## XP_020942213.1, 40S ribosomal protein S15a isoform X2, Sus scrofa

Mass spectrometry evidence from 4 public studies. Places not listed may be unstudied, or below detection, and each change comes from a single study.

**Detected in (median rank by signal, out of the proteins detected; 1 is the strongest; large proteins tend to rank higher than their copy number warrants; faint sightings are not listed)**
muscle satellite cells  rank 250 of 2700 (1 study)
mandibular alveolar bone  rank 200 of 400 (1 study)
maxillary alveolar bone  rank 210 of 430 (1 study)
skeletal muscle  rank 600 of 2100 (1 study)
heart  rank 680 of 1700 (1 study)
triceps brachii muscle  rank 550 of 950 (1 study)
biceps femoris muscle  rank 580 of 910 (1 study)